60S ribosomal export protein NMD3 (NMD3) in Chlorocebus sabaeus

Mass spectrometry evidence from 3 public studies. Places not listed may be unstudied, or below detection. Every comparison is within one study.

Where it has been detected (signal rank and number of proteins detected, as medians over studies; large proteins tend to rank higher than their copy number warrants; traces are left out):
- Vero E6 cells (Chlorocebus sabaeus with Severe acute respiratory syndrome coronavirus 2) [rank 980 of 5200 (2 studies, 630 to 1300)]
- Vero E6 cells [rank 1300 of 5100 (2 studies, 750 to 1800)]
- COS-7 cells [rank 2100 of 7900 (1 study)]